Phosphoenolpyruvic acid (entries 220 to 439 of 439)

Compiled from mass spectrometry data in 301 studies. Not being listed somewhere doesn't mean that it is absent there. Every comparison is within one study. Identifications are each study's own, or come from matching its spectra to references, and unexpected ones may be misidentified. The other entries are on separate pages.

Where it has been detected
- placenta (Mus musculus) [1 study]
- HY19636 cells (Mus musculus) [1 study]
- MEL cells (Mus musculus) [1 study]
- erythroid progenitor cells (Mus musculus) [1 study]
- small intestine (Mus musculus) [1 study]
- embryonic liver (Mus musculus) [1 study]
- embryonic cerebrospinal fluid (Mus musculus) [1 study]
- colon mucosa (Mus musculus) [1 study]
- extraocular muscle (Mus musculus) [1 study]
- bladder (Mus musculus) [1 study]
- thymus (Mus musculus) [1 study]
- tongue (Mus musculus) [1 study]
- peritoneal macrophages (Mus musculus with Salmonella enterica) [1 study]
- amygdala (Mus musculus) [1 study]
- urine (Mus musculus) [1 study]
- extensor digitorum longus muscle (Mus musculus) [1 study]
- soleus muscle (Mus musculus) [1 study]
- lung tumor-derived cell lines (Mus musculus) [1 study]
- MPNST cell lines (Mus musculus) [1 study]
- natural killer cells (Mus musculus) [1 study]
- astrocytes (Mus musculus) [1 study]
- bone marrow-derived macrophages (Mus musculus with Mycobacterium tuberculosis) [1 study]
- small cell lung cancer cells (Mus musculus) [1 study]
- endothelial cells (Ovis aries) [1 study]
- cultured cells (Plasmodium falciparum) [1 study]
- infected red blood cells (Plasmodium falciparum) [1 study]
- cultured cells (Porphyromonas gingivalis) [1 study]
- fruit (Prunus armeniaca) [1 study]
- edible part (Prunus persica) [1 study]
- hypothalamus (Rattus norvegicus) [1 study]
- blood serum (Rattus norvegicus) [1 study]
- esophageal epithelium (Rattus norvegicus) [1 study]
- gastrocnemius muscle (Rattus norvegicus) [1 study]
- kidney (Rattus norvegicus) [1 study]
- brown adipose tissue (Rattus norvegicus) [1 study]
- cerebrospinal fluid (Rattus norvegicus) [1 study]
- cerebral cortex (Rattus norvegicus) [1 study]
- right atrium (Rattus norvegicus) [1 study]
- cultured cells (Salmonella enterica subsp. enterica serovar Typhimurium) [1 study]
- adult female worms (Schistosoma mansoni) [1 study]
- edible part (Solanum tuberosum) [1 study]
- edible part (Spinacia oleracea) [1 study]
- cultured cells (Trypanosoma brucei brucei) [1 study]
- tadpole (Xenopus tropicalis) [1 study]
- edible part (Zea mays) [1 study]
- cecal contents (microbial community with Mus musculus) [1 study]
- dental plaque (microbial community with Homo sapiens) [1 study]
- feces (microbial community with Mus musculus) [1 study]
- seawater (microbial community) [1 study]
- sea ice (microbial community) [1 study]
- cultured cells (microbial community) [1 study]
- lake water column (microbial community) [1 study]

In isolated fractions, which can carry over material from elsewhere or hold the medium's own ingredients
- culture medium (Mus musculus) [2 studies]
- cultured cells, culture medium (Acinetobacter johnsonii) [1 study]
- cultured cells, culture medium (Acinetobacter radioresistens) [1 study]
- cultured cells, culture medium (Eggerthella lenta) [1 study]
- cultured cells, culture medium (Escherichia coli) [1 study]
- CAR-T cells, culture medium (Homo sapiens) [1 study]
- erythrocyte culture medium, culture medium (Homo sapiens with Babesia divergens) [1 study]
- heart interstitial fluid, interstitial fluid (Mus musculus) [1 study]
- kidney interstitial fluid, interstitial fluid (Mus musculus) [1 study]
- liver interstitial fluid, interstitial fluid (Mus musculus) [1 study]
- lung interstitial fluid, interstitial fluid (Mus musculus) [1 study]
- mesenchymal stem cells, cytosol (Mus musculus) [1 study]
- mesenchymal stem cells, mitochondria (Mus musculus) [1 study]
- cultured cells, culture medium (Veillonella parvula) [1 study]
- reactor water, culture medium (microbial community) [1 study]

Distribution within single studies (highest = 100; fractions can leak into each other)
- Mus musculus: liver interstitial fluid interstitial fluid 100, kidney interstitial fluid interstitial fluid 55, lung interstitial fluid interstitial fluid 29, heart interstitial fluid interstitial fluid 14

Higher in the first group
- day 7 of differentiation vs day 0, control siRNA [mouse 3T3-L1 cells]: 2.9x (n=3)
- 786-M1A ccRCC cells vs HK2 renal epithelial cells [human 786-M1A clear cell renal carcinoma metastatic cells cultured in Plasmax with 2.5% FBS vs human HK2 renal proximal tubule epithelial cells cultured in Plasmax with 2.5% FBS]: 2.3x (n=12)
- 786-M2A ccRCC cells vs HK2 renal epithelial cells [human 786-M2A clear cell renal carcinoma metastatic cells cultured in Plasmax with 2.5% FBS vs human HK2 renal proximal tubule epithelial cells cultured in Plasmax with 2.5% FBS]: 1.8x (n=12)
- vemurafenib-resistant vs parental [human A375 melanoma cells]: 1.7x (n=4)
- ranolazine vs no ranolazine in vemurafenib-resistant cells [human A375 melanoma cells]: 1.7x (n=4)
- 0.15% MgSO4 vs 0.01% MgSO4 [biofilms of Escherichia coli grown for 72 h in CFA medium]: 2.2x (n=5)
- 0.25% MgSO4 vs 0.01% MgSO4 [biofilms of Escherichia coli grown for 72 h in CFA medium]: 2.1x (n=5)
- 0.40% MgSO4 vs 0.01% MgSO4 [biofilms of Escherichia coli grown for 72 h in CFA medium]: 2.7x (n=5)
- 0.50% MgSO4 vs 0.01% MgSO4 [biofilms of Escherichia coli grown for 72 h in CFA medium]: 2.3x (n=5)
- high-fat diet vs control diet, in wild-type mice [plasma of male and female mice]: 1.6x (n=10)
- high-fat diet vs control diet, in Dp16 mice [plasma of male and female mice]: 3x (n=10)
- acute 5% CCl4 (single dose) vs olive oil control [serum of adult mice]: 1.6x (n=6)
- LPS (3 h) vs untreated, wild type [mouse bone marrow-derived macrophages]: 3.9x (n=4)
- LPS (6 h) vs untreated, wild type [mouse bone marrow-derived macrophages]: 11x (n=4)
- LPS (12 h) vs untreated, wild type [mouse bone marrow-derived macrophages]: 28x (n=4)
- LPS (18 h) vs untreated, wild type [mouse bone marrow-derived macrophages]: 34x (n=4); this study has 6 more such comparisons
- LPS priming and ATP stimulation vs untreated [bone marrow-derived macrophages from mice, cultured with L929-conditioned medium]: 15x (n=4)
- JX06 vs no JX06, both LPS-primed and ATP-stimulated [bone marrow-derived macrophages from mice, cultured with L929-conditioned medium]: 1.9x (n=4)
- ATP vs LPS priming alone [bone marrow-derived macrophages from wild-type mice]: 38x (n=4)
- IL-4 (20 ng/ml, 16 h) vs untreated, in wild-type [bone marrow-derived macrophages from C57BL/6J mice]: 2.4x (n=4)
- killed Citrobacter rodentium (4 h) vs untreated [bone marrow-derived macrophages from mice]: 2.3x (n=4)
- killed Listeria innocua (4 h) vs untreated [bone marrow-derived macrophages from mice]: 2x (n=4)
- Fbxo7 LacZ/LacZ mutant vs wild type, both activated for 48 h [CD4+ T cells isolated from spleens of Fbxo7 LacZ mice and activated in culture with anti-CD3 and anti-CD28]: 1.6x (n=6)
- day 18 of induction therapy (including pegylated asparaginase) vs diagnosis before treatment [cerebrospinal fluid of pediatric acute lymphoblastic leukemia patients]: 2.1x (n=57)
- LPM 20 h vs LPM 4 h [Salmonella Typhimurium ATCC 14028 cells grown in Luria-Bertani medium]: 1.9x (n=3)
- ridA knockout vs wild type [Salmonella enterica serovar Typhimurium cells grown in M9 minimal medium]: 1.9x (n=6)
- ridA Rid2 Rid7 triple knockout vs wild type [Salmonella enterica serovar Typhimurium cells grown in M9 minimal medium]: 2.6x (n=6)
- MMV000073 vs DMSO [trophozoite-stage Plasmodium falciparum 3D7 parasites in cultured human red blood cells]: 1.5x (n=4)
- MMV397264 vs DMSO [trophozoite-stage Plasmodium falciparum 3D7 parasites in cultured human red blood cells]: 1.6x (n=4)
- histone H3 H113N mutant vs wild type [Saccharomyces cerevisiae cells grown in synthetic complete medium]: 2.2x (n=5)
- evolved clones (50,000 generations) vs ancestors, exponential phase [Escherichia coli B LTEE clones grown in DM25 glucose medium]: 4x (n=4)
- 6 h after SAM withdrawal vs 0 h [SAM1 SAM2 double-knockout Saccharomyces cerevisiae cells (CEN.PK)]: 2.7x (n=3)
- 0.15 mM MnCl2 for 60 min vs untreated, yqgC deletion [Bacillus subtilis CU1065 cells grown in LB]: 3x (n=3)
- Babesia divergens infection vs uninfected [culture supernatant of human A+ erythrocyte cultures]: 130x (n=5)
- 8 days vs 0 days of storage, water control [fruit of apricot cultivar Chuanzhihong stored at 25 °C]: 2.4x (n=3)
- 7 days hindlimb immobilization vs control [gastrocnemius muscle of 11-week-old male C57BL/6J mice]: 1.9x (n=4)
- FoxO1 transgenic vs wild type [gastrocnemius muscle of 11-week-old male C57BL/6J mice]: 3x (n=4)
- high-sugar diet vs normal diet, both fasted [heads of adult Drosophila melanogaster fed a high-sugar diet vs heads of adult Drosophila melanogaster fed a normal diet]: 1.6x (n=4)
- indolmycin vs untreated, 78 h after drug administration (second cycle, 34 hpi) [P. falciparum 3D7-infected human erythrocyte cultures]: 1.8x (n=3)
- Dars2 knockout vs control, both Dars2 fl/fl mice given tamoxifen [intestinal epithelial cells from the proximal small intestine of adult Dars2 fl/fl mice]: 12x (n=8)
- prenatal rapamycin vs vehicle in Tsc1 knockout [kidneys of newborn (P0) mice]: 1.8x (n=5)
- Fh1 knockout vs Fh1 floxed, both with Cas9 only [Fh1 floxed mouse kidney epithelial cells expressing Cas9]: 4x (n=3)
- 17 weeks (vehicle, 6 weeks) vs 11 weeks baseline [liver of male ZDF rats]: 3x (n=8)
- acute 5% CCl4 vs olive oil control [liver of mice]: 2.5x (n=6)
- SHIN1 (1.25 uM) vs vehicle, both in 2000 nM folic acid [mouse erythroleukemia (MEL) cells]: 3.2x (n=3)
- 100 nM vs 2000 nM folic acid, both with vehicle [mouse erythroleukemia (MEL) cells]: 1.5x (n=4)
- GF109203X vs vehicle, both at 2000 nM folic acid [mouse erythroleukemia (MEL) cells]: 3x (n=4)
- hypoxia vs normoxia [bone marrow mesenchymal stem cells from mouse, commercially obtained, cultured]: 6.6x (n=4)
- hypoxia vs normoxia [mitochondrial fraction of mouse bone marrow mesenchymal stem cells, cultured]: 4.2x (n=4)
- BCS plus copper chloride vs BCS alone [human NALM6 leukemia cells]: 9.2x (n=3)
- BCS plus copper chloride vs BCS alone [human REH leukemia cells]: 2.3x (n=3)
- 25 min ischemia with 30 min reperfusion vs non-ischemic control [right atrial tissue of ex vivo Langendorff-perfused rat hearts]: 2.2x (n=3)
- BCS with CuCl2 rescue vs BCS alone [human SEM leukemia cells]: 2.8x (n=3)
- 50 uM BCS for 14 days vs vehicle, in AOX-overexpressing cells [human SEM leukemia cells overexpressing AOX]: 1.5x (n=3)
- AOX overexpression vs RFP, both treated with 50 uM BCS [human SEM leukemia cells overexpressing AOX vs human SEM leukemia cells expressing RFP]: 3.3x (n=3)
- pyruvate and uridine supplementation vs none, both with 50 uM BCS [human SEM leukemia cells]: 3.9x (n=3)
- pyruvate and uridine vs vehicle [human SEM leukemia cells]: 1.5x (n=3)
- pyruvate and uridine vs vehicle, in control sgRNA cells [human SEM leukemia cells expressing Cas9 and a control intergenic sgRNA]: 1.5x (n=3)
- pyruvate and uridine vs vehicle, in SLC31A1 knockout cells [human SEM leukemia cells expressing Cas9 and an SLC31A1-targeting sgRNA]: 2.5x (n=3)
- 100 µM TTM (6 h) vs DMSO (2 h) [human SEM leukemia cells]: 3.2x (n=3)
- BCS copper chelation (6-8 days) vs vehicle [human SEM B-cell acute lymphoblastic leukemia cells]: 1.5x (n=3)
- day 6 vs day 0 of adipogenic differentiation [human SGBS cells during adipogenic differentiation]: 1.6x (n=6)
- day 9 vs day 0 of adipogenic differentiation [human SGBS cells during adipogenic differentiation]: 3.2x (n=6)
- day 12 vs day 0 of adipogenic differentiation [human SGBS cells during adipogenic differentiation]: 2.2x (n=6)
- rosiglitazone vs no rosiglitazone, both with GW9662 [human SGBS cells differentiated into adipocytes in culture (intracellular extracts)]: 2.1x (n=4)
- rosiglitazone vs untreated differentiation [human SGBS cells differentiated in culture into adipocytes]: 16x (n=4)
- 10 µM MINCH vs untreated [human SGBS cells differentiated in culture into adipocytes]: 2.6x (n=4)
- BST204 200 mg/kg plus 5-FU vs 5-FU alone, in tumor-bearing mice [skeletal muscle of BALB/c mice]: 5.6x (n=6)
- ZT22 vs ZT10 in wild type [quadriceps muscle of 8-month-old male mice]: 5.9x (n=3)
- Berkeley sickle cell disease model vs wild type [spleen of aged C57BL/6 mice]: 1.8x (n=8)
- etoposide (3 h, no release) vs untreated [human U2OS osteosarcoma cells]: 1.5x (n=3)

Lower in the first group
- Idh3b siRNA vs control siRNA, day 7 of differentiation [mouse 3T3-L1 cells]: 3.2x (n=3)
- A-485 vs DMSO, both with doxycycline [human A549 lung cancer cells with doxycycline-inducible NRF2 shRNA and luciferase control]: 1.8x (n=4)
- glucose deprivation (24 h) vs untreated [human BIN-67 ovarian cancer cells]: 5.8x (n=4)
- glutamine deprivation (24 h) vs untreated [human BIN-67 ovarian cancer cells]: 2.2x (n=4)
- febrile malaria in transmission season vs asymptomatic infection at end of dry season [blood plasma of Malian individuals infected with Plasmodium falciparum]: 1.9x (n=12)
- 5-FU vs untreated, in tumor-bearing mice [blood plasma of BALB/c mice]: 1.8x (n=6)
- nonalcoholic fatty liver disease vs healthy control [blood plasma of adult humans]: 2.5x (n=18)
- galactose vs glucose as sole sugar source [Mycobacterium tuberculosis-infected bone marrow-derived macrophages from C57BL/6 mice, differentiated in culture with M-CSF]: 2.8x (n=3)
- PTEN, TP53, CDKN2A and CDKN2B knockout vs wild type, both 1 month old [human iPSC-derived brain organoids]: 1.9x (n=5)
- PTEN and TP53 knockout vs wild type, both 4 months old [human iPSC-derived brain organoids]: 2.9x (n=5)
- PTEN, TP53, CDKN2A and CDKN2B knockout vs wild type, both 4 months old [human iPSC-derived brain organoids]: 3.2x (n=5)
- PTEN, TP53 and NF1 knockout vs wild type, all 4 months old [human iPSC-derived brain organoids]: 3.1x (n=5)
- G6pd knockout vs G6pd control [activated splenic naive CD8+ T cells from male C57BL/6J mice, cultured with anti-CD3, anti-CD28 and IL-2 for 24 h]: 53x (n=3)
- Pgd knockout vs Pgd flox/flox control [activated splenic CD8+ T cells from mice, cultured 24 h with anti-CD3, anti-CD28 and IL-2]: 2.2x (n=3)
- 24 h fasting vs fed, in neuron-specific Depdc5 knockout mice [cerebral cortex of 6-9 week old mice]: 1.6x (n=10)
- CNS leukemia vs healthy control [cerebrospinal fluid of adult NOD-SCID mice]: 1.8x (n=4)
- AK4 knockdown vs control [cultured human cells]: 2.3x (n=5)
- adaptively evolved crp mutant populations vs ancestral crp mutant [Escherichia coli K-12 MG1655 cells grown aerobically in glucose minimal medium with MOPS]: 3x (n=6)
- concanamycin A vs DMSO, wild-type [Saccharomyces cerevisiae cells grown in YPAD medium]: 5.3x (n=4)
- GSH1 deletion vs wild type [Saccharomyces cerevisiae cells grown in synthetic complete medium]: 2x (n=5)
- 0.15 mM MnCl2 vs untreated [Bacillus subtilis mneP mneS mutant cells grown in LB]: 7.7x (n=3)
- 0.15 mM MnCl2 vs untreated [Bacillus subtilis yqgC sodA double mutant cells grown in LB]: 4.6x (n=3)
- yqgC sodA mutant vs wild type, both with 0.15 mM MnCl2 [Bacillus subtilis yqgC sodA double mutant cells grown in LB vs Bacillus subtilis CU1065 cells grown in LB]: 2x (n=3)
- 0.15 mM MnCl2 for 60 min vs untreated, mneP mneS deletion [Bacillus subtilis CU1065 cells grown in LB]: 8.6x (n=3)
- 0.15 mM MnCl2 for 60 min vs untreated, yqgC sodA deletion [Bacillus subtilis CU1065 cells grown in LB]: 11x (n=3)
- Ift88 knockout vs Ift88 rescue [mouse Ift88-null kidney cells]: 4.5x (n=6)
- 11 Gy irradiation vs not irradiated, both after saline infusion [stool of mice]: 3.9x (n=4)
- 7 Gy irradiation vs not irradiated, both after iron dextran infusion [stool of mice]: 2.4x (n=5)
- 8 Gy irradiation vs not irradiated, both after iron dextran infusion [stool of mice]: 2.7x (n=5)
- 9 Gy irradiation vs no irradiation, both iron-infused [heart of adult mice]: 1.9x (n=5)
- CHCHD10 S55L mutant vs wild type at 225 days [heart tissue of mice]: 2.1x (n=5)
- UQCRC1 knockout vs wild type [human HEK293T cells]: 2.1x (n=6)
- decapitation and cryopreservation vs focused microwave fixation [hippocampus of mice]: 15x (n=3)
- DON vs untreated [HY19636 mouse pancreatic ductal adenocarcinoma cells]: 1.9x (n=3)
- DRP-104 vs untreated [HY19636 mouse pancreatic ductal adenocarcinoma cells]: 1.8x (n=3)
- P. falciparum-infected vs uninfected red blood cells, both untreated [magnetically purified Plasmodium falciparum 3D7 trophozoite-infected human red blood cells vs uninfected human red blood cells]: 2.9x (n=3, technical repeats)
- fragile X syndrome vs isogenic control [human iPSC-derived forebrain excitatory neurons after 4 weeks of maturation]: 2.6x (n=3)
- Fragile X syndrome vs CRISPR-corrected isogenic control [iPSC-derived forebrain excitatory neurons differentiated in culture for 4 weeks]: 2.7x (n=5)
- SHIN1 (1.25 uM, 48 h) vs vehicle, both in 2000 nM folic acid [human K562 cells]: 1.9x (n=3)
- 24-month-old vs 3-month-old [kidney of female C57BL/6NCrl mice]: 2.7x (n=7)
- TRACK transgenic vs wild type, both on regular chow [kidney cortex of adult male C57BL/6 mice]: 4x (n=4)
- human amylin transgenic (HIP) vs wild type [liver of 1-year-old rats]: 3.7x (n=10)
- very high-fat chow vs control chow [liver of adult male C57BL/6N mice]: 2.5x (n=8)
- chronic 1% CCl4 vs olive oil control [liver of mice]: 1.6x (n=6)
- 4T1 breast cancer (14 days) vs sham, in wild type [liver of adult female BALB/c mice]: 3.1x (n=5)
- high-fat diet vs normal chow diet [liver of adult male and female C57BL/6J mice]: 1.9x (n=39)
- beta-thalassemia model vs wild type [liver of aged mice vs liver of aged C57BL/6 mice]: 6.4x (n=9)
- TCDD (30 µg/kg) vs vehicle in wild-type mice [liver of male wild-type C57BL/6N mice]: 1.8x (n=5)
- inosine vs vehicle, both in 100 nM folic acid [mouse erythroleukemia (MEL) cells]: 1.5x (n=3)
- BCS vs vehicle [human NALM6 leukemia cells]: 6.1x (n=3)
- BCS vs vehicle [human NALM6 leukemia cells]: 8.7x (n=3)
- BCS copper chelation (6-8 days) vs vehicle [human NALM6 B-cell acute lymphoblastic leukemia cells]: 4.7x (n=3)
- MITOx30 (25 µM, 12 h) vs vehicle [human NCI/ADR-RES cancer cells]: 1.8x (n=4)
- severe vs mild COVID-19 [neutrophils isolated from human blood]: 1.6x (n=26)
- 42 days of cold storage vs 1 day [leukodepleted packed red blood cells from healthy adult donors in ACD-A/AS-3 additive solution, cold-stored]: 4.6x (n=6)
- 7 days of cold storage vs 1 day [leukodepleted packed red blood cells from healthy adult donors in ACD-A/AS-3 additive solution, cold-stored]: 1.7x (n=6)
- BCS vs vehicle [human REH leukemia cells]: 2.1x (n=3)
- BCS vs vehicle [human SEM leukemia cells]: 1.5x (n=3)
- BCS vs vehicle [human SEM leukemia cells]: 2.3x (n=3)
- SLC31A1 knockout vs control sgRNA, both vehicle [human SEM leukemia cells expressing Cas9 and an SLC31A1-targeting sgRNA vs human SEM leukemia cells expressing Cas9 and a control intergenic sgRNA]: 1.9x (n=3)
- BCS with inosine and uridine vs BCS alone [human SEM leukemia cells]: 1.5x (n=3)
- day 3 vs day 0 of adipogenic differentiation [human SGBS cells during adipogenic differentiation]: 2.6x (n=6)
- 5-FU vs untreated, in tumor-bearing mice [skeletal muscle of BALB/c mice]: 6.2x (n=6)
- hMPV 15 h vs hMPV 0 h [human small airway epithelial cells in culture]: quantified only in hMPV 0 h (n=3)
- hMPV 24 h vs hMPV 0 h [human small airway epithelial cells in culture]: quantified only in hMPV 0 h (n=3)
- ASCL1-high neuroendocrine floaters vs ASCL1-low non-neuroendocrine stickers [small cell lung cancer cells derived from Rb1/Trp53 floxed (RP) mouse tumours]: 4.7x (n=10)
- 8 Gy irradiation vs not irradiated, both saline-infused [spleen of mice]: 3.9x (n=4)
- 9 Gy irradiation vs not irradiated, both saline-infused [spleen of mice]: 3x (n=4)
- 10 Gy irradiation vs not irradiated, both saline-infused [spleen of mice]: 6.1x (n=4)
- 11 Gy irradiation vs not irradiated, both saline-infused [spleen of mice]: 4.2x (n=4); this study has 3 more such comparisons
- AP20187 4 h vs vehicle, wild-type ATF4 [human U2OS osteosarcoma cells with AP20187-dimerizable PERK]: 1.6x (n=3)
- AP20187 8 h vs vehicle, wild-type ATF4 [human U2OS osteosarcoma cells with AP20187-dimerizable PERK]: 1.5x (n=3)
- AP20187 24 h vs vehicle, wild-type ATF4 [human U2OS osteosarcoma cells with AP20187-dimerizable PERK]: 1.5x (n=3)
- conventional microbiota vs germ-free [urine of adult male Swiss Webster mice]: 3.6x (n=3)
- last week before death vs more than 12 weeks before death [urine of patients with lung cancer]: 2.3x (n=26)
- 2 weeks before death vs more than 12 weeks before death [urine of patients with lung cancer]: 2.2x (n=18)

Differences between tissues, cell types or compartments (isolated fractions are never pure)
- galea vs brain, day 3 post-infection [Mus musculus tissue homogenate supernatant]: 2.2x lower (n=5)
- kidney vs heart interstitial fluid [Mus musculus interstitial fluid]: 3.2x higher (n=8)
- liver vs heart interstitial fluid [Mus musculus interstitial fluid]: 5.1x higher (n=8)
- lung vs heart interstitial fluid [Mus musculus interstitial fluid]: 2.8x higher (n=8)
- CNS vs spleen, on copper replete diet [Homo sapiens]: 2.2x lower (n=6)